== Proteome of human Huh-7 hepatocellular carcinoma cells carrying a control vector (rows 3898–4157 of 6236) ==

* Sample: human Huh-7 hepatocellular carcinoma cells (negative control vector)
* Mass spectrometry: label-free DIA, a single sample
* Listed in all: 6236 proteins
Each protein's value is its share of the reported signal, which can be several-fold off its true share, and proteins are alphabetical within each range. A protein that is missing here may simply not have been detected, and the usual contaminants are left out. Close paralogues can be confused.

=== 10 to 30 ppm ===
* Alpha- and gamma-adaptin-binding protein p34 (AAGAB) [Q6PD74]
* Lysophosphatidylserine lipase ABHD12 (ABHD12) [Q8N2K0]
* BRISC complex subunit Abraxas 2 (ABRAXAS2) [Q15018]
* Isobutyryl-CoA dehydrogenase, mitochondrial (ACAD8) [Q9UKU7]
* Adrenocortical dysplasia protein homolog (ACD) [Q96AP0]
* Acyl-coenzyme A thioesterase 8 (ACOT8) [O14734]
* Actin-related protein 10 (ACTR10) [Q9NZ32]
* Actin-related protein 6 (ACTR6) [Q9GZN1]
* ATPase family gene 2 protein homolog B (AFG2B) [Q9BVQ7]
* A-kinase anchor protein 17A (AKAP17A) [Q02040]
* Delta-1-pyrroline-5-carboxylate dehydrogenase, mitochondrial (ALDH4A1) [P30038]
* GDP-Man:Man(3)GlcNAc(2)-PP-Dol alpha-1,2-mannosyltransferase (ALG11) [Q2TAA5]
* Alpha-1,2-mannosyltransferase ALG9 (ALG9) [Q9H6U8]
* Anaphase-promoting complex subunit 2 (ANAPC2) [Q9UJX6]
* Mineralization regulator ANKH (ANKH) [Q9HCJ1]
* AP-3 complex subunit sigma-2 (AP3S2) [P59780]
* Brefeldin A-inhibited guanine nucleotide-exchange protein 1 (ARFGEF1) [Q9Y6D6]
* Rho GTPase-activating protein 35 (ARHGAP35) [Q9NRY4]
* AT-rich interactive domain-containing protein 2 (ARID2) [Q68CP9]
* Autophagy-related protein 101 (ATG101) [Q9BSB4]
* Ubiquitin-like modifier-activating enzyme ATG7 (ATG7) [O95352]
* Transcriptional regulator ATRX (ATRX) [P46100]
* Transcription regulator protein BACH1 (BACH1) [O14867]
* Bromodomain adjacent to zinc finger domain protein 1A (BAZ1A) [Q9NRL2]
* Breakpoint cluster region protein (BCR) [P11274]
* Protein bicaudal C homolog 1 (BICC1) [Q9H694]
* Dual E2 ubiquitin-conjugating enzyme/E3 ubiquitin-protein ligase BIRC6 (BIRC6) [Q9NR09]
* Biogenesis of lysosome-related organelles complex 1 subunit 1 (BLOC1S1) [P78537]
* Biogenesis of lysosome-related organelles complex 1 subunit 5 (BLOC1S5) [Q8TDH9]
* Bridge-like lipid transfer protein family member 3A (BLTP3A) [Q6BDS2]
* BolA-like protein 3 (BOLA3) [Q53S33]
* BLOC-1-related complex subunit 6 (BORCS6) [Q96GS4]
* BSD domain-containing protein 1 (BSDC1) [Q9NW68]
* BUD13 homolog (BUD13) [Q9BRD0]
* Leydig cell tumor 10 kDa protein homolog (C19orf53) [Q9UNZ5]
* UPF0690 protein C1orf52 (C1orf52) [Q8N6N3]
* Uncharacterized protein C9orf40 (C9orf40) [Q8IXQ3]
* E3 ubiquitin-protein ligase CBL (CBL) [P22681]
* Coiled-coil and C2 domain-containing protein 1B (CC2D1B) [Q5T0F9]
* Hsp90 co-chaperone Cdc37-like 1 (CDC37L1) [Q7L3B6]
* Cdc42 effector protein 4 (CDC42EP4) [Q9H3Q1]
* Tumor suppressor ARF (CDKN2A) [Q8N726]
* Cerebellar degeneration-related protein 2-like (CDR2L) [Q86X02]
* Centromere protein V (CENPV) [Q7Z7K6]
* CGG triplet repeat-binding protein 1 (CGGBP1) [Q9UFW8]
* Serine/threonine-protein kinase Chk2 (CHEK2) [O96017]
* Charged multivesicular body protein 2a (CHMP2A) [O43633]
* Protein CIP2A (CIP2A) [Q8TCG1]
* CXADR-like membrane protein (CLMP) [Q9H6B4]
* CCR4-NOT transcription complex subunit 9 (CNOT9) [Q92600]
* Cytochrome c oxidase assembly factor 6 homolog (COA6) [Q5JTJ3]
* Conserved oligomeric Golgi complex subunit 7 (COG7) [P83436]
* Coatomer subunit gamma-2 (COPG2) [Q9UBF2]
* Atypical kinase COQ8B, mitochondrial (COQ8B) [Q96D53]
* Copine-8 (CPNE8) [Q86YQ8]
* Cancer/testis antigen family 45 member A10 (CT45A10/CT45A8/CT45A9/…) [P0DMU9]
* C-terminal-binding protein 1 (CTBP1) [Q13363]
* Pre-mRNA-splicing factor CWC22 homolog (CWC22) [Q9HCG8]
* Probable ATP-dependent RNA helicase DDX28 (DDX28) [Q9NUL7]
* ATP-dependent RNA helicase DDX55 (DDX55) [Q8NHQ9]
* Peroxisomal 2,4-dienoyl-CoA reductase [(3E)-enoyl-CoA-producing] (DECR2) [Q9NUI1]
* Deoxyribose-phosphate aldolase (DERA) [Q9Y315]
* Polyprenol dehydrogenase (DHRSX) [Q8N5I4]
* DIS3-like exonuclease 2 (DIS3L2) [Q8IYB7]
* DnaJ homolog subfamily A member 4 (DNAJA4) [Q8WW22]
* Dynamin-binding protein (DNMBP) [Q6XZF7]
* Protein C-mannosyl-transferase DPY19L1 (DPY19L1) [Q2PZI1]
* Kinetochore-associated protein DSN1 homolog (DSN1) [Q9H410]
* Dual specificity protein phosphatase 3 (DUSP3) [P51452]
* Eukaryotic elongation factor 2 kinase (EEF2K) [O00418]
* Peroxisomal bifunctional enzyme (EHHADH) [Q08426]
* eIF-2-alpha kinase GCN2 (EIF2AK4) [Q9P2K8]
* EARP and GARP complex-interacting protein 1 (EIPR1) [Q53HC9]
* Elongator complex protein 4 (ELP4) [Q96EB1]
* Erbin (ERBIN) [Q96RT1]
* DNA excision repair protein ERCC-1 (ERCC1) [P07992]
* ESF1 homolog (ESF1) [Q9H501]
* Protein FAM210A (FAM210A) [Q96ND0]
* FAST kinase domain-containing protein 2, mitochondrial (FASTKD2) [Q9NYY8]
* FAST kinase domain-containing protein 5, mitochondrial (FASTKD5) [Q7L8L6]
* Filamin-binding LIM protein 1 (FBLIM1) [Q8WUP2]
* Acidic fibroblast growth factor intracellular-binding protein (FIBP) [O43427]
* Ketosamine-3-kinase (FN3KRP) [Q9HA64]
* Protein FRG1 (FRG1) [Q14331]
* Glycerophosphodiester phosphodiesterase 1 (GDE1) [Q9NZC3]
* Ribosome-releasing factor 2, mitochondrial (GFM2) [Q969S9]
* DNA replication complex GINS protein SLD5 (GINS4) [Q9BRT9]
* Golgin subfamily A member 1 (GOLGA1) [Q92805]
* Golgi membrane protein 1 (GOLM1) [Q8NBJ4]
* G patch domain-containing protein 8 (GPATCH8) [Q9UKJ3]
* GSK3B-interacting protein (GSKIP) [Q9P0R6]
* Glutathione S-transferase theta-1 (GSTT1) [P30711]
* General transcription factor IIH subunit 2 (GTF2H2/GTF2H2C) [Q13888]
* HAUS augmin-like complex subunit 5 (HAUS5) [O94927]
* Histone deacetylase 3 (HDAC3) [O15379]
* Protein deacetylase HDAC6 (HDAC6) [Q9UBN7]
* Protein HEXIM2 (HEXIM2) [Q96MH2]
* Hypoxia-inducible factor 1-alpha inhibitor (HIF1AN) [Q9NWT6]
* High mobility group protein 20A (HMG20A) [Q9NP66]
* Homeobox protein Hox-C11 (HOXC11) [O43248]
* BLOC-2 complex member HPS5 (HPS5) [Q9UPZ3]
* Insulin-like growth factor 1 receptor (IGF1R) [P08069]
* NF-kappa-B essential modulator (IKBKG) [Q9Y6K9]
* Integrator complex subunit 10 (INTS10) [Q9NVR2]
* Integrator complex subunit 4 (INTS4) [Q96HW7]
* Integrator complex subunit 5 (INTS5) [Q6P9B9]
* Katanin p60 ATPase-containing subunit A1 (KATNA1) [O75449]
* Katanin p80 WD40 repeat-containing subunit B1 (KATNB1) [Q9BVA0]
* Lysine-specific demethylase 2A (KDM2A) [Q9Y2K7]
* Lysine-specific demethylase 5C (KDM5C) [P41229]
* Kinesin-like protein KIF14 (KIF14) [Q15058]
* Kinesin-like protein KIFC3 (KIFC3) [Q9BVG8]
* DNA/RNA-binding protein KIN17 (KIN) [O60870]
* Protein KTI12 homolog (KTI12) [Q96EK9]
* Low-density lipoprotein receptor (LDLR) [P01130]
* Legumain (LGMN) [Q99538]
* LysM and putative peptidoglycan-binding domain-containing protein 1 (LYSMD1) [Q96S90]
* Dual specificity mitogen-activated protein kinase kinase 4 (MAP2K4) [P45985]
* Microtubule-associated protein RP/EB family member 2 (MAPRE2) [Q15555]
* Enoyl-[acyl-carrier-protein] reductase, mitochondrial (MECR) [Q9BV79]
* Mediator of RNA polymerase II transcription subunit 14 (MED14) [O60244]
* Mediator of RNA polymerase II transcription subunit 15 (MED15) [Q96RN5]
* Mediator of RNA polymerase II transcription subunit 23 (MED23) [Q9ULK4]
* Mediator of RNA polymerase II transcription subunit 8 (MED8) [Q96G25]
* MICAL-like protein 1 (MICALL1) [Q8N3F8]
* Ubiquitin carboxyl-terminal hydrolase MINDY-3 (MINDY3) [Q9H8M7]
* DNA mismatch repair protein Mlh1 (MLH1) [P40692]
* CDK-activating kinase assembly factor MAT1 (MNAT1) [P51948]
* Large ribosomal subunit protein mL41 (MRPL41) [Q8IXM3]
* Small ribosomal subunit protein uS12m (MRPS12) [O15235]
* Small ribosomal subunit protein uS17m (MRPS17) [Q9Y2R5]
* Large ribosomal subunit protein mL65 (MRPS30) [Q9NP92]
* Methionine-R-sulfoxide reductase B2, mitochondrial (MSRB2) [Q9Y3D2]
* Microtubule cross-linking factor 1 (MTCL1) [Q9Y4B5]
* Phosphatidylinositol-3,5-bisphosphate 3-phosphatase MTMR2 (MTMR2) [Q13614]
* Myopalladin (MYPN) [Q86TC9]
* Nuclear receptor coactivator 7 (NCOA7) [Q8NI08]
* Kinetochore protein NDC80 homolog (NDC80) [O14777]
* Nuclear distribution protein nudE homolog 1 (NDE1) [Q9NXR1]
* Complex I intermediate-associated protein 30, mitochondrial (NDUFAF1) [Q9Y375]
* Protein NEDD1 (NEDD1) [Q8NHV4]
* NF-kappa-B inhibitor beta (NFKBIB) [Q15653]
* Nicotinamide/nicotinic acid mononucleotide adenylyltransferase 1 (NMNAT1) [Q9HAN9]
* Nucleolar protein 9 (NOP9) [Q86U38]
* Cytosolic 5'-nucleotidase 3A (NT5C3A) [Q9H0P0]
* 5'-nucleotidase domain-containing protein 3 (NT5DC3) [Q86UY8]
* NEDD8 ultimate buster 1 (NUB1) [Q9Y5A7]
* Kinetochore protein Nuf2 (NUF2) [Q9BZD4]
* Optineurin (OPTN) [Q96CV9]
* mRNA (2'-O-methyladenosine-N(6)-)-methyltransferase (PCIF1) [Q9H4Z3]
* Pericentriolar material 1 protein (PCM1) [Q15154]
* Pericentrin (PCNT) [O95613]
* Proprotein convertase subtilisin/kexin type 9 (PCSK9) [Q8NBP7]
* [Pyruvate dehydrogenase [acetyl-transferring]]-phosphatase 1, mitochondrial (PDP1) [Q9P0J1]
* Phosphorylase b kinase regulatory subunit alpha, liver isoform (PHKA2) [P46019]
* Phosphatidylinositol 3-kinase regulatory subunit beta (PIK3R2) [O00459]
* Plasminogen receptor (KT) (PLGRKT) [Q9HBL7]
* Phospholipid scramblase 3 (PLSCR3) [Q9NRY6]
* Plexin-D1 (PLXND1) [Q9Y4D7]
* Polyamine-modulated factor 1 (PMF1) [Q6P1K2]
* DNA-directed RNA polymerase III subunit RPC2 (POLR3B) [Q9NW08]
* DNA-directed RNA polymerase III subunit RPC5 (POLR3E) [Q9NVU0]
* DNA-directed RNA polymerase III subunit RPC6 (POLR3F) [Q9H1D9]
* Ribonuclease P protein subunit p29 (POP4) [O95707]
* Neurabin-2 (PPP1R9B) [Q96SB3]
* Serine/threonine-protein phosphatase 2A 56 kDa regulatory subunit epsilon isoform (PPP2R5E) [Q16537]
* Protein kinase C delta type (PRKCD) [Q05655]
* Phosphoribosyl pyrophosphate synthase-associated protein 1 (PRPSAP1) [Q14558]
* Protein PRRC2B (PRRC2B) [Q5JSZ5]
* Exopolyphosphatase PRUNE1 (PRUNE1) [Q86TP1]
* Peroxiredoxin-like 2A (PRXL2A) [Q9BRX8]
* Transcriptional activator protein Pur-alpha (PURA) [Q00577]
* Peroxidasin homolog (PXDN) [Q92626]
* Rab11 family-interacting protein 5 (RAB11FIP5) [Q9BXF6]
* Ras-related protein Rab-27B (RAB27B) [O00194]
* Ras-related protein Rab-7L1 (RAB29) [O14966]
* Ras-related protein Rab-33B (RAB33B) [Q9H082]
* Ras-related protein Rab-4A (RAB4A) [P20338]
* Ras-related protein Rab-6B (RAB6B) [Q9NRW1]
* Rab-like protein 6 (RABL6) [Q3YEC7]
* RAF proto-oncogene serine/threonine-protein kinase (RAF1) [P04049]
* Ras-associated and pleckstrin homology domains-containing protein 1 (RAPH1) [Q70E73]
* RanBP-type and C3HC4-type zinc finger-containing protein 1 (RBCK1) [Q9BYM8]
* Putative RNA-binding protein 15B (RBM15B) [Q8NDT2]
* Probable RNA-binding protein 19 (RBM19) [Q9Y4C8]
* RNA-binding protein 6 (RBM6) [P78332]
* RCC1-like G exchanging factor-like protein (RCC1L) [Q96I51]
* Replication factor C subunit 1 (RFC1) [P35251]
* Antiviral innate immune response receptor RIG-I (RIGI) [O95786]
* Serine/threonine-protein kinase RIO2 (RIOK2) [Q9BVS4]
* RNA ligase 1 (RLIG1) [Q8N999]
* Regulator of MON1-CCZ1 complex (RMC1) [Q96DM3]
* RING finger protein 214 (RNF214) [Q8ND24]
* E3 ubiquitin-protein ligase RNF25 (RNF25) [Q96BH1]
* RING-box protein 2 (RNF7) [Q9UBF6]
* Replication protein A 14 kDa subunit (RPA3) [P35244]
* Ribose-5-phosphate isomerase (RPIA) [P49247]
* RWD domain-containing protein 1 (RWDD1) [Q9H446]
* Sterile alpha motif domain-containing protein 1 (SAMD1) [Q6SPF0]
* Splicing regulator SDE2 (SDE2) [Q6IQ49]
* Sentrin-specific protease 1 (SENP1) [Q9P0U3]
* SH3 and PX domain-containing protein 2B (SH3PXD2B) [A1X283]
* Superkiller complex protein 2 (SKIC2) [Q15477]
* Solute carrier family 25 member 36 (SLC25A36) [Q96CQ1]
* Glucose-6-phosphate exchanger SLC37A4 (SLC37A4) [O43826]
* Zinc transporter ZIP10 (SLC39A10) [Q9ULF5]
* Mothers against decapentaplegic homolog 2 (SMAD2) [Q15796]
* Structural maintenance of chromosomes protein 6 (SMC6) [Q96SB8]
* Nonsense-mediated mRNA decay factor SMG9 (SMG9) [Q9H0W8]
* Sphingomyelin phosphodiesterase 2 (SMPD2) [O60906]
* Transcription factor Sp1 (SP1) [P08047]
* SPATS2-like protein (SPATS2L) [Q9NUQ6]
* Protein spinster homolog 1 (SPNS1) [Q9H2V7]
* Serine palmitoyltransferase 2 (SPTLC2) [O15270]
* Serum response factor-binding protein 1 (SRFBP1) [Q8NEF9]
* SLIT-ROBO Rho GTPase-activating protein 2 (SRGAP2) [O75044]
* Signal transducer and activator of transcription 6 (STAT6) [P42226]
* Starch-binding domain-containing protein 1 (STBD1) [O95210]
* Serine/threonine-protein kinase 3 (STK3) [Q13188]
* Syntaxin-16 (STX16) [O14662]
* Surfeit locus protein 1 (SURF1) [Q15526]
* Serine/threonine-protein kinase TAO1 (TAOK1) [Q7L7X3]
* TBC1 domain family member 17 (TBC1D17) [Q9HA65]
* TBC1 domain family member 9B (TBC1D9B) [Q66K14]
* Trans-Golgi network integral membrane protein 2 (TGOLN2) [O43493]
* Transmembrane and coiled-coil domain-containing protein 4 (TMCO4) [Q5TGY1]
* Transmembrane emp24 domain-containing protein 1 (TMED1) [Q13445]
* Protein TMED8 (TMED8) [Q6PL24]
* Transmembrane protein 11, mitochondrial (TMEM11) [P17152]
* Transmembrane protein 59 (TMEM59) [Q9BXS4]
* DNA topoisomerase 2-binding protein 1 (TOPBP1) [Q92547]
* Trophoblast glycoprotein (TPBG) [Q13641]
* TraB domain-containing protein (TRABD) [Q9H4I3]
* E3 ubiquitin-protein ligase TRAF7 (TRAF7) [Q6Q0C0]
* TRAF-type zinc finger domain-containing protein 1 (TRAFD1) [O14545]
* Trafficking protein particle complex subunit 3 (TRAPPC3) [O43617]
* E3 ubiquitin-protein ligase TRIP12 (TRIP12) [Q14669]
* Pseudouridylate synthase TRUB2, mitochondrial (TRUB2) [O95900]
* TSC22 domain family protein 4 (TSC22D4) [Q9Y3Q8]
* U5 small nuclear ribonucleoprotein TSSC4 (TSSC4) [Q9Y5U2]
* Tetratricopeptide repeat protein 27 (TTC27) [Q6P3X3]
* Tetratricopeptide repeat protein 5 (TTC5) [Q8N0Z6]
* Uridine-cytidine kinase-like 1 (UCKL1) [Q9NWZ5]
* E3 ubiquitin-protein ligase UHRF2 (UHRF2) [Q96PU4]
* Utrophin (UTRN) [P46939]
* Vang-like protein 1 (VANGL1) [Q8TAA9]
* Deubiquitinating protein VCPIP1 (VCPIP1) [Q96JH7]
* Protein virilizer homolog (VIRMA) [Q69YN4]
* VPS35 endosomal protein-sorting factor-like (VPS35L) [Q7Z3J2]
* Syndetin (VPS50) [Q96JG6]
* WASH complex subunit 5 (WASHC5) [Q12768]
* WW domain-binding protein 4 (WBP4) [O75554]
* WD repeat-containing protein 11 (WDR11) [Q9BZH6]
* tRNA (guanine-N(7)-)-methyltransferase non-catalytic subunit WDR4 (WDR4) [P57081]
* WD repeat domain phosphoinositide-interacting protein 4 (WDR45) [Q9Y484]
* tRNA (34-2'-O)-methyltransferase regulator WDR6 (WDR6) [Q9NNW5]
* Protein wntless homolog (WLS) [Q5T9L3]
* DNA repair protein complementing XP-C cells (XPC) [Q01831]
* Zinc finger C3H1 domain-containing protein (ZFC3H1) [O60293]
* Zinc finger protein 384 (ZNF384) [Q8TF68]